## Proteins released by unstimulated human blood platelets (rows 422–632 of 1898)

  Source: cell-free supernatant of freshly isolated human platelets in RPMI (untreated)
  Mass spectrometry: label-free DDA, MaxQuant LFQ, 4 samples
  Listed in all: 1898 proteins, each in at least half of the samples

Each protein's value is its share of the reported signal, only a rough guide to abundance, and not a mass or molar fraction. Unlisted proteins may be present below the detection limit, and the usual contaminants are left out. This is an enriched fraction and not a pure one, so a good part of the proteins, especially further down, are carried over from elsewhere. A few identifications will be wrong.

| Gene | Protein name | Amount (ppm) | Annotated in |
| --- | --- | --- | --- |
| PYGB | Glycogen phosphorylase, brain form | 120 |  |
| CLINT1 | Clathrin interactor 1 | 120 | cytoplasm and perinuclear region |
| F13B | Coagulation factor XIII B chain | 120 | secreted |
| PGM2 | Phosphopentomutase | 120 | cytoplasm and cytosol |
| CYFIP1 | Cytoplasmic FMR1-interacting protein 1 | 120 | cytoplasm and perinuclear region |
| FAM3C | Protein FAM3C | 120 | secreted and cytoplasmic vesicle |
| ST13/ST13P5/ST13P4 | Hsc70-interacting protein | 120 | cytoplasm |
| ANXA2/ANXA2P2 | Annexin A2 | 120 | secreted and extracellular space |
| HMGB1 | High mobility group protein B1 | 120 | nucleus and chromosome |
| GSTP1 | Glutathione S-transferase P | 120 | cytoplasm and mitochondrion |
| PA2G4 | Proliferation-associated protein 2G4 | 120 | cytoplasm and nucleus |
| EEF1A1 | Elongation factor 1-alpha 1 | 120 | cytoplasm and nucleus |
| ATP6V1A | V-type proton ATPase catalytic subunit A | 120 | cytoplasm and cytosol |
| ARHGAP45 | Rho GTPase-activating protein 45 | 120 | cytoplasm and cell projection |
| GLG1 | Golgi apparatus protein 1 | 120 | Golgi and cytoplasm |
| C1R | Complement C1r subcomponent | 120 | secreted and cell surface |
| STAM | Signal transducing adapter molecule 1 | 120 | cytoplasm and early endosome membrane |
| UBE2N | Ubiquitin-conjugating enzyme E2 N | 120 |  |
| MPIG6B | Megakaryocyte and platelet inhibitory receptor G6b | 110 | endoplasmic reticulum and Golgi |
| RPN1 | Dolichyl-diphosphooligosaccharide--protein glycosyltransferase subunit 1 | 110 | endoplasmic reticulum and melanosome |
| LAMC1 | Laminin subunit gamma-1 | 110 | secreted and extracellular space |
| SAA4 | Serum amyloid A-4 protein | 110 | secreted |
| ICAM2 | Intercellular adhesion molecule 2 | 110 | membrane and cell projection |
| PACSIN2 | Protein kinase C and casein kinase substrate in neurons protein 2 | 110 | cytoplasm and cytoskeleton |
| C8A | Complement component C8 alpha chain | 110 | secreted and target cell membrane |
| SERPINA6 | Corticosteroid-binding globulin | 110 | secreted |
| UBE2L3 | Ubiquitin-conjugating enzyme E2 L3 | 110 | nucleus and cytoplasm |
| HCFC1 | Host cell factor 1 | 110 | cytoplasm and nucleus |
| AARS1 | Alanine--tRNA ligase, cytoplasmic | 110 | cytoplasm and nucleus |
| AP2B1 | AP-2 complex subunit beta | 110 | cell membrane and membrane |
| IGLV3-19 | Immunoglobulin lambda variable 3-19 | 110 | secreted and cell membrane |
| MAN1A1 | Mannosyl-oligosaccharide 1,2-alpha-mannosidase IA | 110 | Golgi |
| CNDP2 | Cytosolic non-specific dipeptidase | 110 | cytoplasm |
| ITGA2 | Integrin alpha-2 | 110 | membrane |
| GARS1 | Glycine--tRNA ligase | 110 | cytoplasm and cell projection |
| FKBP1A | Peptidyl-prolyl cis-trans isomerase FKBP1A | 110 | cytoplasm and cytosol |
| LTF | Lactotransferrin | 110 | secreted and cytoplasmic granule |
| ERP44 | Endoplasmic reticulum resident protein 44 | 110 | endoplasmic reticulum |
| PTTG1IP | Pituitary tumor-transforming gene 1 protein-interacting protein | 110 | membrane and cytoplasm |
| ATIC | Bifunctional purine biosynthesis protein ATIC | 110 | cytoplasm and cytosol |
| C1QC | Complement C1q subcomponent subunit C | 110 | secreted and cell surface |
| GNG5 | Guanine nucleotide-binding protein G(I)/G(S)/G(O) subunit gamma-5 | 110 | cell membrane |
| CASS4 | Cas scaffolding protein family member 4 | 110 | cytoplasm and cytoskeleton |
| TJP2 | Tight junction protein 2 | 110 | cell junction and adherens junction |
| SYK | Tyrosine-protein kinase SYK | 110 | cell membrane and cytoplasm |
| GMFG | Glia maturation factor gamma | 100 |  |
| PCMT1 | Protein-L-isoaspartate(D-aspartate) O-methyltransferase | 100 | cytoplasm and cytosol |
| LCP1 | Plastin-2 | 100 | cytoplasm and cytoskeleton |
| PGAM1 | Phosphoglycerate mutase 1 | 100 |  |
| ALAD | Delta-aminolevulinic acid dehydratase | 100 | cytoplasm and cytosol |
| GSPT1 | Eukaryotic peptide chain release factor GTP-binding subunit ERF3A | 100 |  |
| NHERF1 | Na(+)/H(+) exchange regulatory cofactor NHE-RF1 | 100 | cytoplasm and apical cell membrane |
| ESD | S-formylglutathione hydrolase | 100 | cytoplasm and cytoplasmic vesicle |
| WDR82 | WD repeat-containing protein 82 | 100 | nucleus and chromosome |
| SEMA4D | Semaphorin-4D | 100 | cell membrane |
| UBE2V1 | Ubiquitin-conjugating enzyme E2 variant 1 | 100 | nucleus |
| HBD | Hemoglobin subunit delta | 100 |  |
| AP2A1 | AP-2 complex subunit alpha-1 | 100 | cell membrane and membrane |
| LRG1 | Leucine-rich alpha-2-glycoprotein | 100 | secreted |
| NHLRC2 | NHL repeat-containing protein 2 | 100 | cytoplasm and cytosol |
| TPT1 | Translationally-controlled tumor protein | 98 | cytoplasm |
| IGHV1-18/IGHV1-2 | Immunoglobulin heavy variable 1-18 | 98 | secreted and cell membrane |
| PPP1CA | Serine/threonine-protein phosphatase PP1-alpha catalytic subunit | 98 | cytoplasm and nucleus |
| PRDX5 | Peroxiredoxin-5, mitochondrial | 97 | mitochondrion and cytoplasm |
| PSMA3 | Proteasome subunit alpha type-3 | 97 | cytoplasm and nucleus |
| LAP3 | Cytosol aminopeptidase | 97 | cytoplasm |
| SLC25A3 | Solute carrier family 25 member 3 | 97 | mitochondrion |
| TPP1 | Tripeptidyl-peptidase 1 | 96 | lysosome and melanosome |
| APOC2 | Apolipoprotein C-II | 96 | secreted |
| TARS1 | Threonine--tRNA ligase 1, cytoplasmic | 95 | cytoplasm |
| CD84 | SLAM family member 5 | 94 | cell membrane |
| OLA1 | Obg-like ATPase 1 | 94 | cytoplasm and nucleus |
| PRKCB | Protein kinase C beta type | 94 | cytoplasm and nucleus |
| JAM3 | Junctional adhesion molecule C | 94 | cell membrane and cell junction |
| STRAP | Serine-threonine kinase receptor-associated protein | 94 | cytoplasm and nucleus |
| IMUP | Immortalization up-regulated protein | 93 | nucleus |
| GMPR2 | GMP reductase 2 | 93 |  |
| PRKACA | cAMP-dependent protein kinase catalytic subunit alpha | 93 | cytoplasm and cell membrane |
| SERPINB6 | Serpin B6 | 92 | cytoplasm |
| FCER1G | High affinity immunoglobulin epsilon receptor subunit gamma | 92 | cell membrane |
| MAP2K1 | Dual specificity mitogen-activated protein kinase kinase 1 | 92 | cytoplasm and cytoskeleton |
| CDC37 | Hsp90 co-chaperone Cdc37 | 92 | cytoplasm |
| TBCB | Tubulin-folding cofactor B | 91 | cytoplasm and cytoskeleton |
| LYN | Tyrosine-protein kinase Lyn | 91 | cell membrane and nucleus |
| PSMA5 | Proteasome subunit alpha type-5 | 91 | cytoplasm and nucleus |
| ANXA11 | Annexin A11 | 91 | cytoplasm and melanosome |
| GPX1 | Glutathione peroxidase 1 | 91 | cytoplasm and mitochondrion |
| C8B | Complement component C8 beta chain | 90 | secreted and target cell membrane |
| GRAP2 | GRB2-related adapter protein 2 | 90 | nucleus and cytoplasm |
| TXNL1 | Thioredoxin-like protein 1 | 90 | cytoplasm and nucleus |
| CAND1 | Cullin-associated NEDD8-dissociated protein 1 | 90 | cytoplasm and nucleus |
| SPTB | Spectrin beta chain, erythrocytic | 89 | cytoplasm and cytoskeleton |
| PKHD1L1 | Fibrocystin-L | 89 | membrane and cell projection |
| AMPD2 | AMP deaminase 2 | 89 |  |
| IGLV3-9 | Immunoglobulin lambda variable 3-9 | 89 | secreted and cell membrane |
| PAFAH1B1 | Platelet-activating factor acetylhydrolase IB subunit beta | 89 | cytoplasm and cytoskeleton |
| NAPA | Alpha-soluble NSF attachment protein | 89 | cell membrane |
| CSK | Tyrosine-protein kinase CSK | 89 | cytoplasm and cell membrane |
| FH | Fumarate hydratase, mitochondrial | 88 | mitochondrion and cytoplasm |
| ANXA3 | Annexin A3 | 88 |  |
| HNRNPK | Heterogeneous nuclear ribonucleoprotein K | 88 | cytoplasm and nucleus |
| NUCB1 | Nucleobindin-1 | 88 | Golgi and cytoplasm |
| PSMA7 | Proteasome subunit alpha type-7 | 88 | cytoplasm and nucleus |
| PAK2 | Serine/threonine-protein kinase PAK 2 | 88 | cytoplasm and nucleus |
| LAMB1 | Laminin subunit beta-1 | 87 | secreted and extracellular space |
| RDH11 | Retinol dehydrogenase 11 | 87 | endoplasmic reticulum |
| ARL6IP5 | PRA1 family protein 3 | 86 | endoplasmic reticulum and cell membrane |
| CLSTN1 | Calsyntenin-1 | 85 | postsynaptic cell membrane and endoplasmic reticulum |
| DPP3 | Dipeptidyl peptidase 3 | 84 | cytoplasm and cytosol |
| DHX9 | ATP-dependent RNA helicase A | 84 | nucleus and nucleoplasm |
| CFHR1 | Complement factor H-related protein 1 | 84 | secreted |
| PKP1 | Plakophilin-1 | 84 | cell junction and desmosome |
| DDB1 | DNA damage-binding protein 1 | 83 | cytoplasm and nucleus |
| RENBP | N-acylglucosamine 2-epimerase | 83 |  |
| SEPTIN5 | Septin-5 | 83 | cytoplasm and cytoskeleton |
| HYOU1 | Hypoxia up-regulated protein 1 | 83 | endoplasmic reticulum |
| GSS | Glutathione synthetase | 82 |  |
| DNAJB11 | DnaJ homolog subfamily B member 11 | 82 | endoplasmic reticulum |
| PSMB1 | Proteasome subunit beta type-1 | 82 | cytoplasm and nucleus |
| RALB | Ras-related protein Ral-B | 81 | cell membrane and midbody |
| RAD23B | UV excision repair protein RAD23 homolog B | 81 | nucleus and cytoplasm |
| UBASH3B | Ubiquitin-associated and SH3 domain-containing protein B | 81 | cytoplasm and nucleus |
| IGLV3-21 | Immunoglobulin lambda variable 3-21 | 80 | secreted and cell membrane |
| HLA-B | HLA class I histocompatibility antigen, B alpha chain | 80 | cell membrane and endoplasmic reticulum |
| DLD | Dihydrolipoyl dehydrogenase, mitochondrial | 80 | mitochondrion and nucleus |
| LETM1 | Mitochondrial proton/calcium exchanger protein | 80 | mitochondrion |
| APOL1 | Apolipoprotein L1 | 80 | secreted |
| RGS18 | Regulator of G-protein signaling 18 | 79 | cytoplasm |
| PPP1R12A | Protein phosphatase 1 regulatory subunit 12A | 79 | cytoplasm and cytoskeleton |
| STX7 | Syntaxin-7 | 79 | early endosome membrane |
| ST6GAL1 | Beta-galactoside alpha-2,6-sialyltransferase 1 | 79 | Golgi and secreted |
| TTYH3 | Protein tweety homolog 3 | 79 | cell membrane |
| TBCA | Tubulin-specific chaperone A | 78 | cytoplasm and cytoskeleton |
| NRGN | Neurogranin | 77 |  |
| APOC1 | Apolipoprotein C-I | 77 | secreted |
| DCTN2 | Dynactin subunit 2 | 77 | cytoplasm and cytoskeleton |
| DNAJC3 | DnaJ homolog subfamily C member 3 | 76 | endoplasmic reticulum |
| GMPR | GMP reductase 1 | 76 |  |
| ARG1 | Arginase-1 | 76 | cytoplasm and cytoplasmic granule |
| RANBP2 | E3 SUMO-protein ligase RanBP2 | 76 | nucleus and nuclear pore complex |
| AK1 | Adenylate kinase isoenzyme 1 | 76 | cytoplasm |
| SEPTIN6 | Septin-6 | 76 | cytoplasm and cytoskeleton |
| ENO2 | Gamma-enolase | 76 | cytoplasm and cell membrane |
| LUM | Lumican | 76 | secreted and extracellular space |
| VAMP8 | Vesicle-associated membrane protein 8 | 75 | lysosome and early endosome membrane |
| HADHA | Trifunctional enzyme subunit alpha, mitochondrial | 75 | mitochondrion |
| HDHD2 | Haloacid dehalogenase-like hydrolase domain-containing protein 2 | 75 |  |
| IGHV3-73 | Immunoglobulin heavy variable 3-73 | 75 | secreted and cell membrane |
| C1QB | Complement C1q subcomponent subunit B | 75 | secreted and cell surface |
| CYCS | Cytochrome c | 75 | mitochondrion |
| ERBIN | Erbin | 75 | cell junction and hemidesmosome |
| PDGFA | Platelet-derived growth factor subunit A | 75 | secreted |
| SAR1A | Small COPII coat GTPase SAR1A | 74 | endoplasmic reticulum and Golgi |
| ME2 | NAD-dependent malic enzyme, mitochondrial | 74 | mitochondrion |
| CD63 | CD63 antigen | 74 | cell membrane and lysosome |
| SNCA | Alpha-synuclein | 74 | cytoplasm and membrane |
| ARPC1B | Actin-related protein 2/3 complex subunit 1B | 73 | cytoplasm and cytoskeleton |
| NAP1L4 | Nucleosome assembly protein 1-like 4 | 73 | nucleus and cytoplasm |
| UBA7 | Ubiquitin-like modifier-activating enzyme 7 | 73 | cytoplasm and nucleus |
| STK24 | Serine/threonine-protein kinase 24 | 73 | cytoplasm and nucleus |
| BDNF | Neurotrophic factor BDNF precursor form | 73 | secreted |
| PPP3CA | Protein phosphatase 3 catalytic subunit alpha | 72 | cytoplasm and cell membrane |
| IGFALS | Insulin-like growth factor-binding protein complex acid labile subunit | 72 | secreted and extracellular space |
| ATP5PO | ATP synthase peripheral stalk subunit OSCP, mitochondrial | 72 | mitochondrion |
| LAMP1 | Lysosome-associated membrane glycoprotein 1 | 72 | lysosome and endosome membrane |
| DPYSL2 | Dihydropyrimidinase-related protein 2 | 72 | cytoplasm and cytosol |
| CMPK1 | UMP-CMP kinase | 72 | nucleus and cytoplasm |
| MLEC | Malectin | 72 | endoplasmic reticulum |
| AHCY | Adenosylhomocysteinase | 72 | cytoplasm and melanosome |
| PGRMC1 | Membrane-associated progesterone receptor component 1 | 71 | microsome membrane and smooth endoplasmic reticulum membrane |
| ATP5PD | ATP synthase peripheral stalk subunit d, mitochondrial | 71 | mitochondrion |
| FLOT1 | Flotillin-1 | 71 | cell membrane and endosome |
| FDPS | Farnesyl pyrophosphate synthase | 70 | cytoplasm |
| PSMA6 | Proteasome subunit alpha type-6 | 70 | cytoplasm and nucleus |
| SELENOP | Selenoprotein P | 70 | secreted |
| ACTR1A | Alpha-centractin | 70 | cytoplasm and cytoskeleton |
| STRN4 | Striatin-4 | 70 | cytoplasm |
| MGLL | Monoglyceride lipase | 70 | cytoplasm and cytosol |
| COPB2 | Coatomer subunit beta' | 69 | cytoplasm and cytosol |
| C7 | Complement component C7 | 69 | secreted and target cell membrane |
| LCP2 | Lymphocyte cytosolic protein 2 | 69 | cytoplasm |
| USP14 | Ubiquitin carboxyl-terminal hydrolase 14 | 69 | cytoplasm and cell membrane |
| PSMA4 | Proteasome subunit alpha type-4 | 68 | cytoplasm and nucleus |
| SUMO2 | Small ubiquitin-related modifier 2 | 68 | nucleus and pml body |
| GLOD4 |  | 68 |  |
| STAT5A | Signal transducer and activator of transcription 5A | 68 | cytoplasm and nucleus |
| KIF5B | Kinesin-1 heavy chain | 68 | cytoplasm and cytoskeleton |
| COPA | Coatomer subunit alpha | 68 | cytoplasm and Golgi |
| ANO6 | Anoctamin-6 | 68 | cell membrane |
| ETFA | Electron transfer flavoprotein subunit alpha, mitochondrial | 68 | mitochondrion |
| ITIH3 | Inter-alpha-trypsin inhibitor heavy chain H3 | 67 | secreted |
| EEF1D | Elongation factor 1-delta | 67 | nucleus |
| AKR7A2 | Aflatoxin B1 aldehyde reductase member 2 | 67 | mitochondrion and Golgi |
| CFHR2 | Complement factor H-related protein 2 | 67 | secreted |
| ERAP1 | Endoplasmic reticulum aminopeptidase 1 | 67 | endoplasmic reticulum |
| ECH1 | Delta(3,5)-Delta(2,4)-dienoyl-CoA isomerase, mitochondrial | 66 | mitochondrion and peroxisome |
| ATP5PB | ATP synthase peripheral stalk subunit b, mitochondrial | 66 | mitochondrion |
| MPP1 | 55 kDa erythrocyte membrane protein | 66 | cell membrane and cell projection |
| PEAR1 | Platelet endothelial aggregation receptor 1 | 65 | cell membrane and cell projection |
| DNM2 | Dynamin-2 | 65 | cytoplasm and cytoskeleton |
| DYNLL2 | Dynein light chain 2, cytoplasmic | 64 | cytoplasm and cytoskeleton |
| EEF1B2 | Elongation factor 1-beta | 64 |  |
| RAB32 | Ras-related protein Rab-32 | 64 | mitochondrion and cytoplasmic vesicle |
| SEC22B | Vesicle-trafficking protein SEC22b | 64 | endoplasmic reticulum and Golgi |
| COX4I1 | Cytochrome c oxidase subunit 4 isoform 1, mitochondrial | 63 | mitochondrion |
| SLC4A1 | Band 3 anion transport protein | 63 | cell membrane and basolateral cell membrane |
| EIF4B | Eukaryotic translation initiation factor 4B | 63 |  |
| TPR | Nucleoprotein TPR | 63 | nucleus and nuclear pore complex |
| EPS15L1 | Epidermal growth factor receptor substrate 15-like 1 | 63 | cell membrane and nucleus |
| CKAP5 | Cytoskeleton-associated protein 5 | 63 | cytoplasm and cytoskeleton |
| CCDC6 | Coiled-coil domain-containing protein 6 | 62 | cytoplasm and cytoskeleton |